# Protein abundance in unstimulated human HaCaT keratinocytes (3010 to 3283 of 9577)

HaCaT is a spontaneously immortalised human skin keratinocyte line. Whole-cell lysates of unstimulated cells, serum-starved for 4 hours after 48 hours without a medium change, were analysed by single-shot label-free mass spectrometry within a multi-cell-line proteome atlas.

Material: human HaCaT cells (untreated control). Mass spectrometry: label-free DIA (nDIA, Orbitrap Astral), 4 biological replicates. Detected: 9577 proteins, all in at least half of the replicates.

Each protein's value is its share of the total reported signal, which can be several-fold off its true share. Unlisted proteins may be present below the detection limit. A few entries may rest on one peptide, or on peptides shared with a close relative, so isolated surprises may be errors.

| rank | gene | share (ppm) | seen in |
| --- | --- | --- | --- |
| 3010 | POLR1D | 44 | 4/4 |
| 3011 | CORO1A | 44 | 4/4 |
| 3012 | SHC1 | 43 | 4/4 |
| 3013 | DIMT1 | 43 | 4/4 |
| 3014 | MLYCD | 43 | 4/4 |
| 3015 | NELFA | 43 | 4/4 |
| 3016 | CDC42EP4 | 43 | 4/4 |
| 3017 | POLR2J2 | 43 | 4/4 |
| 3018 | TACC1 | 43 | 4/4 |
| 3019 | IFIT3 | 43 | 4/4 |
| 3020 | PPP2R5A | 43 | 4/4 |
| 3021 | THOC1 | 43 | 4/4 |
| 3022 | SAE1 | 43 | 4/4 |
| 3023 | ITGAE | 43 | 4/4 |
| 3024 | IFT25 | 43 | 4/4 |
| 3025 | HIF1AN | 43 | 4/4 |
| 3026 | LTV1 | 43 | 4/4 |
| 3027 | RBM15 | 43 | 4/4 |
| 3028 | COBLL1 | 43 | 4/4 |
| 3029 | SUN2 | 43 | 4/4 |
| 3030 | KRTCAP2 | 43 | 4/4 |
| 3031 | EED | 43 | 4/4 |
| 3032 | RABGAP1 | 43 | 4/4 |
| 3033 | SPC25 | 43 | 4/4 |
| 3034 | PARD3 | 43 | 4/4 |
| 3035 | ADAP2 | 43 | 4/4 |
| 3036 | NADSYN1 | 43 | 4/4 |
| 3037 | RIOX1 | 43 | 4/4 |
| 3038 | HYPK | 43 | 4/4 |
| 3039 | LRRFIP2 | 43 | 4/4 |
| 3040 | CIAO1 | 43 | 4/4 |
| 3041 | ANKRD17 | 43 | 4/4 |
| 3042 | EXOC5 | 43 | 4/4 |
| 3043 | ARMC8 | 43 | 4/4 |
| 3044 | SDHC | 43 | 4/4 |
| 3045 | NBN | 43 | 4/4 |
| 3046 | OXCT1 | 43 | 4/4 |
| 3047 | TOM1L1 | 43 | 4/4 |
| 3048 | THYN1 | 43 | 4/4 |
| 3049 | SLC44A1 | 43 | 4/4 |
| 3050 | AP2A2 | 43 | 4/4 |
| 3051 | HRAS | 43 | 4/4 |
| 3052 | GPC1 | 43 | 4/4 |
| 3053 | PPP1R11 | 43 | 4/4 |
| 3054 | RPS19BP1 | 43 | 4/4 |
| 3055 | TBC1D2 | 43 | 4/4 |
| 3056 | RIPK1 | 43 | 4/4 |
| 3057 | LMAN2L | 43 | 4/4 |
| 3058 | LZTFL1 | 43 | 4/4 |
| 3059 | HARS2 | 42 | 4/4 |
| 3060 | MRM3 | 42 | 4/4 |
| 3061 | CENPF | 42 | 4/4 |
| 3062 | NDRG1 | 42 | 4/4 |
| 3063 | WDR55 | 42 | 4/4 |
| 3064 | GPX4 | 42 | 4/4 |
| 3065 | TOX3 | 42 | 4/4 |
| 3066 | ACOT8 | 42 | 4/4 |
| 3067 | KGD4 | 42 | 4/4 |
| 3068 | OPTN | 42 | 4/4 |
| 3069 | PYCR1 | 42 | 4/4 |
| 3070 | SLC27A2 | 42 | 4/4 |
| 3071 | POLR1A | 42 | 4/4 |
| 3072 | TACC2 | 42 | 4/4 |
| 3073 | WDR26 | 42 | 4/4 |
| 3074 | UBE3A | 42 | 4/4 |
| 3075 | ITPK1 | 42 | 4/4 |
| 3076 | AGRN | 42 | 4/4 |
| 3077 | CAMK2D | 42 | 4/4 |
| 3078 | MYD88 | 42 | 4/4 |
| 3079 | CIT | 42 | 4/4 |
| 3080 | TANGO2 | 42 | 4/4 |
| 3081 | ABCC1 | 42 | 4/4 |
| 3082 | MORF4L2 | 42 | 4/4 |
| 3083 | CCDC43 | 42 | 4/4 |
| 3084 | CCS | 42 | 4/4 |
| 3085 | DDX49 | 42 | 4/4 |
| 3086 | PLAA | 42 | 4/4 |
| 3087 | PRIM1 | 42 | 4/4 |
| 3088 | PAK1IP1 | 42 | 4/4 |
| 3089 | CHTF18 | 42 | 4/4 |
| 3090 | PUM3 | 42 | 4/4 |
| 3091 | GLUL | 42 | 4/4 |
| 3092 | EXOSC2 | 42 | 4/4 |
| 3093 | SLC27A3 | 42 | 4/4 |
| 3094 | MOB2 | 42 | 4/4 |
| 3095 | ERC1 | 42 | 4/4 |
| 3096 | NDUFAF4 | 42 | 4/4 |
| 3097 | USB1 | 42 | 3/4 |
| 3098 | TRIP4 | 42 | 4/4 |
| 3099 | UBFD1 | 42 | 4/4 |
| 3100 | PC | 42 | 4/4 |
| 3101 | COQ9 | 42 | 4/4 |
| 3102 | NDUFB8 | 42 | 4/4 |
| 3103 | HMCES | 42 | 4/4 |
| 3104 | USP4 | 42 | 4/4 |
| 3105 | SUPV3L1 | 42 | 4/4 |
| 3106 | GCC1 | 42 | 4/4 |
| 3107 | MAP1S | 42 | 4/4 |
| 3108 | FOXK1 | 42 | 4/4 |
| 3109 | MAPK13 | 42 | 4/4 |
| 3110 | CTSH | 41 | 4/4 |
| 3111 | BNIP1 | 41 | 4/4 |
| 3112 | RIOX2 | 41 | 4/4 |
| 3113 | GPHN | 41 | 4/4 |
| 3114 | NFATC2IP | 41 | 4/4 |
| 3115 | ORMDL1 | 41 | 4/4 |
| 3116 | GNB1 | 41 | 4/4 |
| 3117 | CYTH2 | 41 | 4/4 |
| 3118 | MON2 | 41 | 4/4 |
| 3119 | TXNIP | 41 | 4/4 |
| 3120 | DUOXA2 | 41 | 4/4 |
| 3121 | LLGL2 | 41 | 4/4 |
| 3122 | RFX1 | 41 | 4/4 |
| 3123 | NUP43 | 41 | 4/4 |
| 3124 | MGMT | 41 | 4/4 |
| 3125 | DHX38 | 41 | 4/4 |
| 3126 | SLC33A1 | 41 | 4/4 |
| 3127 | RNASEH2C | 41 | 4/4 |
| 3128 | ANKHD1 | 41 | 4/4 |
| 3129 | ARID1A | 41 | 4/4 |
| 3130 | MED15 | 41 | 4/4 |
| 3131 | GRIPAP1 | 41 | 4/4 |
| 3132 | COL17A1 | 41 | 4/4 |
| 3133 | CDC16 | 41 | 4/4 |
| 3134 | ANXA9 | 41 | 4/4 |
| 3135 | SCARB1 | 41 | 4/4 |
| 3136 | NDUFA7 | 41 | 4/4 |
| 3137 | URM1 | 41 | 4/4 |
| 3138 | CAP2 | 41 | 4/4 |
| 3139 | PPIF | 41 | 4/4 |
| 3140 | ATMIN | 41 | 4/4 |
| 3141 | DOCK1 | 41 | 4/4 |
| 3142 | ATG9A | 41 | 4/4 |
| 3143 | ABCB7 | 41 | 4/4 |
| 3144 | DYNC2H1 | 41 | 4/4 |
| 3145 | NCDN | 41 | 4/4 |
| 3146 | GPN1 | 41 | 4/4 |
| 3147 | GINS3 | 41 | 4/4 |
| 3148 | UTP3 | 41 | 4/4 |
| 3149 | COL9A3 | 41 | 4/4 |
| 3150 | LSM1 | 41 | 4/4 |
| 3151 | SLC35C1 | 41 | 3/4 |
| 3152 | LEMD2 | 41 | 4/4 |
| 3153 | CASP1 | 41 | 4/4 |
| 3154 | MRPL57 | 41 | 4/4 |
| 3155 | TIMM21 | 41 | 4/4 |
| 3156 | SIN3A | 41 | 4/4 |
| 3157 | UBL4A | 41 | 4/4 |
| 3158 | NEK7 | 41 | 4/4 |
| 3159 | CLIP1 | 41 | 4/4 |
| 3160 | WDR75 | 41 | 4/4 |
| 3161 | DDI2 | 41 | 4/4 |
| 3162 | PTPN12 | 41 | 4/4 |
| 3163 | CLDN1 | 41 | 4/4 |
| 3164 | ERBIN | 41 | 4/4 |
| 3165 | PAM16 | 41 | 4/4 |
| 3166 | SERPINB4 | 41 | 4/4 |
| 3167 | MED1 | 41 | 4/4 |
| 3168 | ATP7A | 41 | 4/4 |
| 3169 | FASTKD5 | 41 | 4/4 |
| 3170 | TBCC | 41 | 4/4 |
| 3171 | F3 | 41 | 4/4 |
| 3172 | MED24 | 41 | 4/4 |
| 3173 | IRGQ | 41 | 4/4 |
| 3174 | DYNLT1 | 41 | 4/4 |
| 3175 | COG4 | 41 | 4/4 |
| 3176 | HSBP1 | 41 | 4/4 |
| 3177 | SRPK2 | 40 | 4/4 |
| 3178 | MCCC1 | 40 | 4/4 |
| 3179 | DNAJB12 | 40 | 4/4 |
| 3180 | PIK3R4 | 40 | 4/4 |
| 3181 | CDC42BPB | 40 | 4/4 |
| 3182 | MGME1 | 40 | 4/4 |
| 3183 | LYPLAL1 | 40 | 4/4 |
| 3184 | PSMB10 | 40 | 4/4 |
| 3185 | RBBP9 | 40 | 4/4 |
| 3186 | CIAO2B | 40 | 4/4 |
| 3187 | PTPN23 | 40 | 4/4 |
| 3188 | ESRP2 | 40 | 4/4 |
| 3189 | RAB9A | 40 | 4/4 |
| 3190 | CHUK | 40 | 4/4 |
| 3191 | STX6 | 40 | 4/4 |
| 3192 | PCDH1 | 40 | 4/4 |
| 3193 | MRPS33 | 40 | 4/4 |
| 3194 | TRADD | 40 | 4/4 |
| 3195 | NFIA | 40 | 4/4 |
| 3196 | GALNT1 | 40 | 4/4 |
| 3197 | PROM2 | 40 | 4/4 |
| 3198 | INTS3 | 40 | 4/4 |
| 3199 | MPC1 | 40 | 4/4 |
| 3200 | MSTO1 | 40 | 4/4 |
| 3201 | P3H2 | 40 | 4/4 |
| 3202 | RAB12 | 40 | 4/4 |
| 3203 | GTF3C3 | 40 | 4/4 |
| 3204 | KDELR1 | 40 | 4/4 |
| 3205 | INPP4B | 40 | 4/4 |
| 3206 | PBXIP1 | 40 | 4/4 |
| 3207 | COX15 | 40 | 4/4 |
| 3208 | MCMBP | 40 | 4/4 |
| 3209 | PPP1R9A | 40 | 4/4 |
| 3210 | DOCK7 | 40 | 4/4 |
| 3211 | VPS13C | 40 | 4/4 |
| 3212 | NUP35 | 40 | 4/4 |
| 3213 | UBE2A | 40 | 4/4 |
| 3214 | RAB27B | 40 | 4/4 |
| 3215 | COG7 | 40 | 4/4 |
| 3216 | POLR1E | 40 | 4/4 |
| 3217 | DDX20 | 40 | 4/4 |
| 3218 | MORC2 | 40 | 4/4 |
| 3219 | ENDOD1 | 40 | 4/4 |
| 3220 | NRM | 40 | 4/4 |
| 3221 | RAB11FIP1 | 40 | 4/4 |
| 3222 | VPS52 | 40 | 4/4 |
| 3223 | C5orf22 | 40 | 4/4 |
| 3224 | GPD1L | 40 | 4/4 |
| 3225 | VIPAS39 | 40 | 4/4 |
| 3226 | MTPAP | 40 | 4/4 |
| 3227 | XAB2 | 40 | 4/4 |
| 3228 | CDK5 | 40 | 4/4 |
| 3229 | CAV2 | 40 | 4/4 |
| 3230 | RAB38 | 40 | 4/4 |
| 3231 | UTRN | 40 | 4/4 |
| 3232 | PLRG1 | 40 | 4/4 |
| 3233 | DPH5 | 39 | 4/4 |
| 3234 | IFIT1 | 39 | 4/4 |
| 3235 | PON2 | 39 | 4/4 |
| 3236 | ARHGEF7 | 39 | 4/4 |
| 3237 | STK3 | 39 | 4/4 |
| 3238 | UBE2C | 39 | 4/4 |
| 3239 | TCEAL4 | 39 | 4/4 |
| 3240 | EIF2B2 | 39 | 4/4 |
| 3241 | NEDD4 | 39 | 4/4 |
| 3242 | WIZ | 39 | 4/4 |
| 3243 | COG5 | 39 | 4/4 |
| 3244 | MIA3 | 39 | 4/4 |
| 3245 | HMGCL | 39 | 4/4 |
| 3246 | STX5 | 39 | 4/4 |
| 3247 | ACADSB | 39 | 4/4 |
| 3248 | SKIC3 | 39 | 4/4 |
| 3249 | MTHFS | 39 | 4/4 |
| 3250 | SEC24B | 39 | 4/4 |
| 3251 | TUBGCP3 | 39 | 4/4 |
| 3252 | RB1 | 39 | 4/4 |
| 3253 | ARFGAP1 | 39 | 4/4 |
| 3254 | IPO8 | 39 | 4/4 |
| 3255 | TMEM205 | 39 | 4/4 |
| 3256 | DNAJC13 | 39 | 4/4 |
| 3257 | PHLDB2 | 39 | 4/4 |
| 3258 | VPS33B | 39 | 4/4 |
| 3259 | HIKESHI | 39 | 4/4 |
| 3260 | TMT1A | 39 | 4/4 |
| 3261 | CPS1 | 39 | 4/4 |
| 3262 | PCLAF | 39 | 4/4 |
| 3263 | NFKB2 | 39 | 4/4 |
| 3264 | AFG2A | 39 | 4/4 |
| 3265 | TSPAN8 | 39 | 4/4 |
| 3266 | FABP3 | 39 | 4/4 |
| 3267 | C6orf132 | 39 | 4/4 |
| 3268 | UTP4 | 39 | 4/4 |
| 3269 | TBK1 | 39 | 4/4 |
| 3270 | ORC4 | 39 | 4/4 |
| 3271 | SORL1 | 39 | 4/4 |
| 3272 | TMEM11 | 39 | 4/4 |
| 3273 | HEXIM1 | 39 | 4/4 |
| 3274 | FHL3 | 39 | 4/4 |
| 3275 | COG2 | 39 | 4/4 |
| 3276 | ZAP70 | 39 | 4/4 |
| 3277 | ACSF2 | 39 | 4/4 |
| 3278 | ABCC5 | 38 | 4/4 |
| 3279 | PRKCI | 38 | 4/4 |
| 3280 | ARL2BP | 38 | 4/4 |
| 3281 | EPHA7 | 38 | 4/4 |
| 3282 | SMARCE1 | 38 | 4/4 |
| 3283 | SNAPIN | 38 | 4/4 |